Title: ADGRF1 (Adhesion G-protein coupled receptor F1), Homo sapiens

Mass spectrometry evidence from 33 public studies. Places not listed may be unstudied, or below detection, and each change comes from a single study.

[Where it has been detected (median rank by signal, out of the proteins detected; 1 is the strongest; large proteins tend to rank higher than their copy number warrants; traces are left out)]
- H441 cells [no. 1200 of 7600 (3 studies, 1000 to 1200)]
- colon organoids [no. 1700 of 6800 (1 study)]
- HPAC cells [no. 2400 of 6100 (1 study)]
- choroid plexus organoids [no. 2500 of 6300 (1 study)]
- EBC-1 cells [no. 2800 of 7100 (1 study)]
- keratinocytes [no. 2300 of 4300 (1 study)]
- HPAF-II cells [no. 2700 of 4900 (1 study)]
- OE33 cells [no. 3000 of 5500 (1 study)]
- PC-3 cells [no. 3700 of 8300 (2 studies, 3600 to 3900)]
- urothelial tumor cells [no. 2600 of 3700 (1 study)]
- cancer cell lines [no. 3600 of 6600 (1 study)]
- SU.86.86 cells [no. 4400 of 7900 (1 study)]
- kidney [no. 4100 of 6400 (1 study)]
- A431 cells [no. 4600 of 8000 (2 studies, 4200 to 5000)]
- BT-20 cells [no. 4800 of 8100 (1 study)]
- AsPC-1 cells [no. 4500 of 6700 (1 study)]
- cancer-associated fibroblasts [no. 4400 of 6400 (1 study)]
- MDA-MB-468 cells [no. 7200 of 11000 (1 study)]

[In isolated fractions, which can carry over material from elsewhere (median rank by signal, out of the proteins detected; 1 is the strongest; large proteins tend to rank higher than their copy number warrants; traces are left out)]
- bronchial epithelial cells, mucus [no. 850 of 4000 (1 study)]
- nasal epithelial cells, mucus [no. 890 of 4000 (1 study)]
- pancreatic cancer cell lines, cell surface [no. 990 of 3600 (1 study)]

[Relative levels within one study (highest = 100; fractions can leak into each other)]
- pancreas cancer cell lines 100, upper aerodigestive tract cancer cell lines 41, ovary cancer cell lines 26, urinary tract cancer cells 19, down to pleura cancer cell lines 7
- HCC1954 cells 100, HCC70 cells 82, HCC1937 cells 58, HCC1569 cells 18, down to SK-BR-3 cells 11
- HCC1143 cells 100, SUM149PT cells 92, BT-20 cells 68, HCC1419 cells 28, down to MDA-MB-157 cells 14
- HPAC cells 100, Panc 10.05 cells 28, AsPC-1 cells 25, SW1990 cells 1
- fractions of MDA-MB-231 cells: motile vesicles 100, blebbisomes 35, large extracellular vesicles 19, small extracellular vesicles 19

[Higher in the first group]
- human 22Rv1 prostate cancer cells vs human RWPE-1 benign prostate epithelial cells | 22Rv1 prostate cancer cells vs benign RWPE-1 cells, both in MEM | 3.6× (n=3)
- human A431 epidermoid carcinoma cells | gefitinib (48 h) vs untreated, both with control siRNA | 1.5× (n=3)
- extracellular vesicles isolated from human amniotic fluid | term vs second trimester gestation | 5.7× (n=6)
- human LNCaP prostate cancer cells vs human RWPE-1 benign prostate epithelial cells | LNCaP prostate cancer cells vs benign RWPE-1 cells, both in MEM | 1.9× (n=3)
- human PC3 prostate cancer cells vs human RWPE-1 benign prostate epithelial cells | PC3 prostate cancer cells vs benign RWPE-1 cells, both in MEM | 3× (n=3)
- human RWPE-1 benign prostate epithelial cells | KSFM vs MEM culture medium in RWPE-1 cells | 2.1× (n=3)

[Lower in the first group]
- human HCC827 lung adenocarcinoma cells | gefitinib-resistant HCC827/GR vs parental HCC827 | quantified only in HCC827 parental (n=3)
- human HCT-116 colon cancer cells | CB039 (24 h) vs DMSO | 1.9× (n=4)
- early-stage non-small cell lung cancer tumours | squamous cell carcinoma vs adenocarcinoma | 1.6× (n=32)
- human PC3 cells | compound T (48 h) vs DMSO | 2× (n=3)

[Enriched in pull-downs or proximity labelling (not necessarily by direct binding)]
- StcE E447D mucin pull-downs from human Capan-2 pancreatic cancer cell lysate vs human Capan-2 pancreatic cancer cell lysate | StcE E447D pull-down vs unenriched lysate | 3700× (n=3)
- streptavidin pull-downs of newly synthesized extracellular matrix proteins from human NCI-H358 lung carcinoma cell tumoroids | Ac4GalNAz-labelled pull-down vs vehicle (DMSO) pull-down | quantified only in tumoroid Ac4GalNAz (n=4)
- StcE E447D mucin pull-downs from human OVCAR-3 ovarian cancer cell lysate vs human OVCAR-3 ovarian cancer cell lysate | StcE E447D pull-down vs unenriched lysate | 3000× (n=3)

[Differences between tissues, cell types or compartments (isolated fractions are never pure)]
- extracellular vesicles from human MDA-MB-231 breast cancer cells | MoVes vs small EVs | 5.2× higher (n=3)